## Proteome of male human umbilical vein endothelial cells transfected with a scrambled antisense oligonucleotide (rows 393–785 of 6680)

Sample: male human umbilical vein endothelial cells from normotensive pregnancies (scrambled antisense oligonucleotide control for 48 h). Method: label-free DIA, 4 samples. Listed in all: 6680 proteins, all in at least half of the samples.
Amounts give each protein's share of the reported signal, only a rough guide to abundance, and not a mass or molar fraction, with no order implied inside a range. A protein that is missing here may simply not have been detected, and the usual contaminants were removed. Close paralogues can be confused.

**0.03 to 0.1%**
ABI3 (ABI gene family member 3); ACAT1 (Acetyl-CoA acetyltransferase, mitochondrial); ACOT7 (Cytosolic acyl coenzyme A thioester hydrolase); AKR1A1 (Aldo-keto reductase family 1 member A1); APMAP (Adipocyte plasma membrane-associated protein); ARF4 (ADP-ribosylation factor 4); ARHGAP24 (Rho GTPase-activating protein 24); ARPC2 (Actin-related protein 2/3 complex subunit 2); ARPC5L (Actin-related protein 2/3 complex subunit 5-like protein); ATIC (Bifunctional purine biosynthesis protein ATIC); ATP1A1 (Sodium/potassium-transporting ATPase subunit alpha-1); ATP6AP1 (V-type proton ATPase subunit S1); BANF1 (Barrier-to-autointegration factor); BAX (Apoptosis regulator BAX); BSG (Basigin); BTF3 (Transcription factor BTF3).
C11orf68 (UPF0696 protein C11orf68); CAD (Multifunctional protein CAD); CALD1 (Caldesmon); CAND1 (Cullin-associated NEDD8-dissociated protein 1); CAPN2 (Calpain-2 catalytic subunit); CAPRIN1 (Caprin-1); CARM1 (Histone-arginine methyltransferase CARM1); CDC37 (Hsp90 co-chaperone Cdc37); CNBP (CCHC-type zinc finger nucleic acid binding protein); CNN2 (Calponin-2); COPA (Coatomer subunit alpha); COPB1 (Coatomer subunit beta); CSE1L (Exportin-2); CTSD (Cathepsin D); CUL4B (Cullin-4B); DBN1 (Drebrin).
DDOST (Dolichyl-diphosphooligosaccharide--protein glycosyltransferase 48 kDa subunit); DDX1 (ATP-dependent RNA helicase DDX1); DHX15 (ATP-dependent RNA helicase DHX15); DLD (Dihydrolipoyl dehydrogenase, mitochondrial); DNAJA1 (DnaJ homolog subfamily A member 1); DSTN (Destrin); EHD4 (EH domain-containing protein 4); EIF2AK2 (Interferon-induced, double-stranded RNA-activated protein kinase); EIF2S3 (Eukaryotic translation initiation factor 2 subunit 3); EIF3A (Eukaryotic translation initiation factor 3 subunit A); EIF3D (Eukaryotic translation initiation factor 3 subunit D); EIF3F (Eukaryotic translation initiation factor 3 subunit F); EIF3G (Eukaryotic translation initiation factor 3 subunit G); EIF3L (Eukaryotic translation initiation factor 3 subunit L); ENG (Endoglin); ENO2 (Gamma-enolase).
ESYT1 (Extended synaptotagmin-1); ETF1 (Eukaryotic peptide chain release factor subunit 1); FAM91A1 (Protein FAM91A1); FLNC (Filamin-C); FN1 (Fibronectin); GARS1 (Glycine--tRNA ligase); GLO1 (Lactoylglutathione lyase); GNB1 (Guanine nucleotide-binding protein G(I)/G(S)/G(T) subunit beta-1); GOT2 (Aspartate aminotransferase, mitochondrial); GPX1 (Glutathione peroxidase 1); GSTO1 (Glutathione S-transferase omega-1); H2AC21 (Histone H2A type 2-B); H2AZ1/H2AZ2 (Histone H2A.Z); HDGF (Hepatoma-derived growth factor); HNRNPH1 (Heterogeneous nuclear ribonucleoprotein H); HNRNPH3 (Heterogeneous nuclear ribonucleoprotein H3).
HNRNPR (Heterogeneous nuclear ribonucleoprotein R); HSPA1A/HSPA1B (Heat shock 70 kDa protein 1A); HSPA6 (Heat shock 70 kDa protein 6); HSPG2 (Basement membrane-specific heparan sulfate proteoglycan core protein); HYOU1 (Hypoxia up-regulated protein 1); IDH1 (Isocitrate dehydrogenase [NADP] cytoplasmic); IDH2 (Isocitrate dehydrogenase [NADP], mitochondrial); IFITM3 (Interferon-induced transmembrane protein 3); IMPDH2 (Inosine-5'-monophosphate dehydrogenase 2); IPO7 (Importin-7); IQGAP1 (Ras GTPase-activating-like protein IQGAP1); KARS1 (Lysine--tRNA ligase); KCTD12 (BTB/POZ domain-containing protein KCTD12); KHDRBS1 (KH domain-containing, RNA-binding, signal transduction-associated protein 1); KIF5B (Kinesin-1 heavy chain); KPNA2 (Importin subunit alpha-1).
LARP1 (La-related protein 1); LARS1 (Leucine--tRNA ligase, cytoplasmic); LRPPRC (Leucine-rich PPR motif-containing protein, mitochondrial); MAP4 (Microtubule-associated protein 4); MAPRE1 (Microtubule-associated protein RP/EB family member 1); MARCKS (Myristoylated alanine-rich C-kinase substrate); MDH1 (Malate dehydrogenase, cytoplasmic); MTHFD1 (C-1-tetrahydrofolate synthase, cytoplasmic); MTHFD1L (Monofunctional C1-tetrahydrofolate synthase, mitochondrial); MYO5A (Unconventional myosin-Va); NAA15 (N-alpha-acetyltransferase 15, NatA auxiliary subunit); NANS (N-acetylneuraminate-9-phosphate synthase); NES (Nestin); NMI (N-myc-interactor); NONO (Non-POU domain-containing octamer-binding protein); NOSIP (Nitric oxide synthase-interacting protein).
NPC2 (NPC intracellular cholesterol transporter 2); NPM3 (Nucleoplasmin-3); NQO1 (NAD(P)H dehydrogenase [quinone] 1); NT5E (5'-nucleotidase); NUTF2 (Nuclear transport factor 2); OLA1 (Obg-like ATPase 1); PCNA (Proliferating cell nuclear antigen); PDCD6IP (Programmed cell death 6-interacting protein); PEA15 (Astrocytic phosphoprotein PEA-15); PHB2 (Prohibitin-2); PPA1 (Inorganic pyrophosphatase); PPP2R1A (Serine/threonine-protein phosphatase 2A 65 kDa regulatory subunit A alpha isoform); PRCP (Lysosomal Pro-X carboxypeptidase); PRDX5 (Peroxiredoxin-5, mitochondrial); PRPF19 (Pre-mRNA-processing factor 19); PSMA6 (Proteasome subunit alpha type-6).
PSMA7 (Proteasome subunit alpha type-7); PSMB2 (Proteasome subunit beta type-2); PSMC3 (26S proteasome regulatory subunit 6A); PSMC6 (26S proteasome regulatory subunit 10B); PSMD11 (26S proteasome non-ATPase regulatory subunit 11); PSMD12 (26S proteasome non-ATPase regulatory subunit 12); PSMD6 (26S proteasome non-ATPase regulatory subunit 6); PYGL (Glycogen phosphorylase, liver form); RAB14 (Ras-related protein Rab-14); RAB7A (Ras-related protein Rab-7a); RANBP1 (Ran-specific GTPase-activating protein); RBM3 (RNA-binding protein 3); RBM8A (RNA-binding protein 8A); RCN1 (Reticulocalbin-1); RNF213 (E3 ubiquitin-protein ligase RNF213); RPL19 (Large ribosomal subunit protein eL19).
RPL36 (Large ribosomal subunit protein eL36); RPL37A (Large ribosomal subunit protein eL43); RPL38 (Large ribosomal subunit protein eL38); RPS28 (Small ribosomal subunit protein eS28); RPS4Y1 (Small ribosomal subunit protein eS4, Y isoform 1); RRP1 (Ribosomal RNA processing protein 1 homolog A); RSL1D1 (Ribosomal L1 domain-containing protein 1); RUVBL2 (RuvB-like 2); S100A13 (Protein S100-A13); SCARB2 (Lysosome membrane protein 2); SEC23A (Protein transport protein Sec23A); SELENOT (Thioredoxin reductase-like selenoprotein T); SEPTIN2 (Septin-2); SEPTIN7 (Septin-7); SERPINB6 (Serpin B6); SFPQ (Splicing factor, proline- and glutamine-rich).
SHMT2 (Serine hydroxymethyltransferase, mitochondrial); SLC25A3 (Solute carrier family 25 member 3); SLC3A2 (Amino acid transporter heavy chain SLC3A2); SND1 (Staphylococcal nuclease domain-containing protein 1); SNRPB (Small nuclear ribonucleoprotein-associated proteins B and B'); SNRPD3 (Small nuclear ribonucleoprotein Sm D3); SNRPGP15/SNRPG (Putative small nuclear ribonucleoprotein G-like protein 15); SP100 (Nuclear autoantigen Sp-100); SREK1 (Splicing regulatory glutamine/lysine-rich protein 1); SRSF2 (Serine/arginine-rich splicing factor 2); SRSF7 (Serine/arginine-rich splicing factor 7); STAT1 (Signal transducer and activator of transcription 1-alpha/beta); STMN1 (Stathmin); SUMO3 (Small ubiquitin-related modifier 3); SYNCRIP (Heterogeneous nuclear ribonucleoprotein Q); TARDBP (TAR DNA-binding protein 43).
TBL3 (Transducin beta-like protein 3); TCOF1 (Treacle protein); TJP2 (Tight junction protein 2); TMED2 (Transmembrane emp24 domain-containing protein 2); TRAPPC11 (Trafficking protein particle complex subunit 11); TSC22D1 (TSC22 domain family protein 1); TSR1 (Pre-rRNA-processing protein TSR1 homolog); UAP1 (UDP-N-acetylhexosamine pyrophosphorylase); UBE2N (Ubiquitin-conjugating enzyme E2 N); UBE2V1 (Ubiquitin-conjugating enzyme E2 variant 1); UFM1 (Ubiquitin-fold modifier 1); USP14 (Ubiquitin carboxyl-terminal hydrolase 14); USP7 (Ubiquitin carboxyl-terminal hydrolase 7); VAT1 (Synaptic vesicle membrane protein VAT-1 homolog); VPS11 (Vacuolar protein sorting-associated protein 11 homolog); VWF (von Willebrand factor).
WDR36 (WD repeat-containing protein 36); XPO1 (Exportin-1); YARS1 (Tyrosine--tRNA ligase, cytoplasmic); YBX3 (Y-box-binding protein 3); ZYX (Zyxin).

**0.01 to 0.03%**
ABCE1 (ATP-binding cassette sub-family E member 1); ACO2 (Aconitate hydratase, mitochondrial); AHCY (Adenosylhomocysteinase); AHSA1 (Activator of 90 kDa heat shock protein ATPase homolog 1); AIMP2 (Aminoacyl tRNA synthase complex-interacting multifunctional protein 2); AKR1B1 (Aldo-keto reductase family 1 member B1); ANKFY1 (Rabankyrin-5); ANXA3 (Annexin A3); ANXA4 (Annexin A4); AP2B1 (AP-2 complex subunit beta); APEX1 (DNA repair nuclease/redox regulator APEX1); ARCN1 (Coatomer subunit delta); ATP5F1C (ATP synthase F(1) complex subunit gamma, mitochondrial); ATP5PD (ATP synthase peripheral stalk subunit d, mitochondrial); ATP5PO (ATP synthase peripheral stalk subunit OSCP, mitochondrial); ATP6V1B2 (V-type proton ATPase subunit B, brain isoform); BCCIP (BRCA2 and CDKN1A-interacting protein); BRIX1 (Ribosome biogenesis protein BRX1 homolog); BZW2 (eIF5-mimic protein 1); CACYBP (Calcyclin-binding protein); CALU (Calumenin); CAPN1 (Calpain-1 catalytic subunit); CAPZB (F-actin-capping protein subunit beta); CCAR2 (Cell cycle and apoptosis regulator protein 2); CD44 (CD44 antigen); CDK7 (Cyclin-dependent kinase 7); CNDP2 (Cytosolic non-specific dipeptidase); CNN3 (Calponin-3); COMT (Catechol O-methyltransferase); COPE (Coatomer subunit epsilon).
CPNE1 (Copine-1); CTNNA1 (Catenin alpha-1); CTNND1 (Catenin delta-1); CTSL (Procathepsin L); CYCS (Cytochrome c); DARS1 (Aspartate--tRNA ligase, cytoplasmic); DCTN2 (Dynactin subunit 2); DDX17 (Probable ATP-dependent RNA helicase DDX17); DHX30 (ATP-dependent RNA helicase DHX30); DNAJC8 (DnaJ homolog subfamily C member 8); DPYSL2 (Dihydropyrimidinase-related protein 2); DYNLRB1 (Dynein light chain roadblock-type 1); EIF1AX (Eukaryotic translation initiation factor 1A, X-chromosomal); EIF3B (Eukaryotic translation initiation factor 3 subunit B); EIF3C (Eukaryotic translation initiation factor 3 subunit C); EIF3H (Eukaryotic translation initiation factor 3 subunit H); EIF3M (Eukaryotic translation initiation factor 3 subunit M); EIF4A3 (Eukaryotic initiation factor 4A-III); EIF4G1 (Eukaryotic translation initiation factor 4 gamma 1); EIF5 (Eukaryotic translation initiation factor 5); EIF5B (Eukaryotic translation initiation factor 5B); EIF6 (Eukaryotic translation initiation factor 6); ELOB (Elongin-B); EPRS1 (Bifunctional glutamate/proline--tRNA ligase); EZR (Ezrin); FBL (rRNA 2'-O-methyltransferase fibrillarin); FKBP1A (Peptidyl-prolyl cis-trans isomerase FKBP1A); FKBP4 (Peptidyl-prolyl cis-trans isomerase FKBP4); FUBP1 (Far upstream element-binding protein 1); FUBP3 (Far upstream element-binding protein 3).
GBE1 (1,4-alpha-glucan-branching enzyme); GBP1 (Guanylate-binding protein 1); GLB1 (Beta-galactosidase); GLUD1 (Glutamate dehydrogenase 1, mitochondrial); GNB2 (Guanine nucleotide-binding protein G(I)/G(S)/G(T) subunit beta-2); GNPDA1 (Glucosamine-6-phosphate deaminase 1); GSPT2 (Eukaryotic peptide chain release factor GTP-binding subunit ERF3B); H3-3A (Histone H3.3); HACD3 (Very-long-chain (3R)-3-hydroxyacyl-CoA dehydratase 3); HADHB (Trifunctional enzyme subunit beta, mitochondrial); HDAC2 (Histone deacetylase 2); HINT1 (Adenosine 5'-monophosphoramidase HINT1); HLA-C (HLA class I histocompatibility antigen, C alpha chain); HNRNPA0 (Heterogeneous nuclear ribonucleoprotein A0); HNRNPDL (Heterogeneous nuclear ribonucleoprotein D-like); HSD17B10 (3-hydroxyacyl-CoA dehydrogenase type-2); HSPA4L (Heat shock 70 kDa protein 4L); HUWE1 (E3 ubiquitin-protein ligase HUWE1); HYPK (Huntingtin-interacting protein K); IARS1 (Isoleucine--tRNA ligase, cytoplasmic); ICAM1 (Intercellular adhesion molecule 1); IFI16 (Gamma-interferon-inducible protein 16); IFIT1 (Antiviral innate immune response effector IFIT1); IFIT3 (Interferon-induced protein with tetratricopeptide repeats 3); IGF2BP1 (Insulin-like growth factor 2 mRNA-binding protein 1); IGF2BP2 (Insulin-like growth factor 2 mRNA-binding protein 2); IGF2BP3 (Insulin-like growth factor 2 mRNA-binding protein 3); ITGA2 (Integrin alpha-2); JPT1 (Jupiter microtubule associated homolog 1); KHSRP (Far upstream element-binding protein 2).
LAMP1 (Lysosome-associated membrane glycoprotein 1); LASP1 (LIM and SH3 domain protein 1); LMAN2 (Vesicular integral-membrane protein VIP36); LPIN1 (Phosphatidate phosphatase LPIN1); LRSAM1 (E3 ubiquitin-protein ligase LRSAM1); LYPLA1 (Acyl-protein thioesterase 1); MAPK1 (Mitogen-activated protein kinase 1); MARS1 (Methionine--tRNA ligase, cytoplasmic); MAT2A (S-adenosylmethionine synthase isoform type-2); MMP14 (Matrix metalloproteinase-14); MRPL37 (Large ribosomal subunit protein mL37); MRPS9 (Small ribosomal subunit protein uS9m); MTAP (S-methyl-5'-thioadenosine phosphorylase); MTPN (Myotrophin); MYOF (Myoferlin); NAPA (Alpha-soluble NSF attachment protein); NARS1 (Asparagine--tRNA ligase, cytoplasmic); NIBAN2 (Protein Niban 2); NNMT (Nicotinamide N-methyltransferase); NOMO2 (BOS complex subunit NOMO2); NPEPPS (Puromycin-sensitive aminopeptidase); NUDC (Nuclear migration protein nudC); NUDT21 (Cleavage and polyadenylation specificity factor subunit 5); NUP133 (Nuclear pore complex protein Nup133); OAS3 (2'-5'-oligoadenylate synthase 3); OSTF1 (Osteoclast-stimulating factor 1); OTUB1 (Ubiquitin thioesterase OTUB1); P3H4 (Endoplasmic reticulum protein SC65); PDCD5 (Programmed cell death protein 5); PDLIM1 (PDZ and LIM domain protein 1).
PDLIM5 (PDZ and LIM domain protein 5); PEBP1 (Phosphatidylethanolamine-binding protein 1); PFAS (Phosphoribosylformylglycinamidine synthase); PFDN5 (Prefoldin subunit 5); PGM2 (Phosphopentomutase); PGRMC1 (Membrane-associated progesterone receptor component 1); PLIN3 (Perilipin-3); PLOD2 (Procollagen-lysine,2-oxoglutarate 5-dioxygenase 2); PODXL (Podocalyxin); PPA2 (Inorganic pyrophosphatase 2, mitochondrial); PPM1F (Protein phosphatase 1F); PPP2CB (Serine/threonine-protein phosphatase 2A catalytic subunit beta isoform); PPP5C (Serine/threonine-protein phosphatase 5); PREP (Prolyl endopeptidase); PRKAR1A (cAMP-dependent protein kinase type I-alpha regulatory subunit); PRKDC (DNA-dependent protein kinase catalytic subunit); PSMB1 (Proteasome subunit beta type-1); PSMB3 (Proteasome subunit beta type-3); PSMC1 (26S proteasome regulatory subunit 4); PSMC2 (26S proteasome regulatory subunit 7); PSMC5 (26S proteasome regulatory subunit 8); PSMD1 (26S proteasome non-ATPase regulatory subunit 1); PSMD13 (26S proteasome non-ATPase regulatory subunit 13); PSMD14 (26S proteasome non-ATPase regulatory subunit 14); PSMD8 (26S proteasome non-ATPase regulatory subunit 8); QARS1 (Glutamine--tRNA ligase); RAC1 (Ras-related C3 botulinum toxin substrate 1); RANBP2 (E3 SUMO-protein ligase RanBP2); RBMX (RNA-binding motif protein, X chromosome); RDH11 (Retinol dehydrogenase 11).
RECQL (ATP-dependent DNA helicase Q1); RHOC (Rho-related GTP-binding protein RhoC); RIGI (Antiviral innate immune response receptor RIG-I); RPA3 (Replication protein A 14 kDa subunit); RPL36A (Large ribosomal subunit protein eL42); RTCB (RNA-splicing ligase RtcB homolog); RTN4 (Reticulon-4); S100A16 (Protein S100-A16); SAMHD1 (Deoxynucleoside triphosphate triphosphohydrolase SAMHD1); SARS1 (Serine--tRNA ligase, cytoplasmic); SDCBP (Syntenin-1); SEC61G (Protein transport protein Sec61 subunit gamma); SEH1L (Nucleoporin SEH1); SEMA6B (Semaphorin-6B); SEPTIN8 (Septin-8); SERBP1 (SERPINE1 mRNA-binding protein 1); SERPINB1 (Leukocyte elastase inhibitor); SF1 (Splicing factor 1); SF3B1 (Splicing factor 3B subunit 1); SF3B2 (Splicing factor 3B subunit 2); SF3B3 (Splicing factor 3B subunit 3); SLC1A5 (Neutral amino acid transporter B(0)); SNRPD2 (Small nuclear ribonucleoprotein Sm D2); SNX5 (Sorting nexin-5); SPTLC2 (Serine palmitoyltransferase 2); SRI (Sorcin); SRM (Spermidine synthase); SRP9 (Signal recognition particle 9 kDa protein); SRSF10 (Serine/arginine-rich splicing factor 10); SSR1 (Translocon-associated protein subunit alpha).
SSR4 (Translocon-associated protein subunit delta); ST13 (Hsc70-interacting protein); STOM (Stomatin); SUB1 (Activated RNA polymerase II transcriptional coactivator p15); SURF4 (Surfeit locus protein 4); SYPL1 (Synaptophysin-like protein 1); TAF15 (TATA-binding protein-associated factor 2N); TARS1 (Threonine--tRNA ligase 1, cytoplasmic); TFRC (Transferrin receptor protein 1); TGFB1I1 (Transforming growth factor beta-1-induced transcript 1 protein); TMED10 (Transmembrane emp24 domain-containing protein 10); TMED9 (Transmembrane emp24 domain-containing protein 9); TMEM33 (Transmembrane protein 33); TMEM43 (Transmembrane protein 43); TMOD2 (Tropomodulin-2); TPM3 (Tropomyosin alpha-3 chain); TPP2 (Tripeptidyl-peptidase 2); TRIM25 (E3 ubiquitin/ISG15 ligase TRIM25); TRIM28 (Transcription intermediary factor 1-beta); TXNL1 (Thioredoxin-like protein 1); U2AF2 (Splicing factor U2AF 65 kDa subunit); UBE2I (SUMO-conjugating enzyme UBC9); UBE2L3 (Ubiquitin-conjugating enzyme E2 L3); UCHL3 (Ubiquitin carboxyl-terminal hydrolase isozyme L3); USP5 (Ubiquitin carboxyl-terminal hydrolase 5); VAPA (Vesicle-associated membrane protein-associated protein A); VARS1 (Valine--tRNA ligase); VPS35 (Vacuolar protein sorting-associated protein 35); VPS53 (Vacuolar protein sorting-associated protein 53 homolog); VTA1 (Vacuolar protein sorting-associated protein VTA1 homolog).
XPNPEP1 (Xaa-Pro aminopeptidase 1); ZNF207 (BUB3-interacting and GLEBS motif-containing protein ZNF207).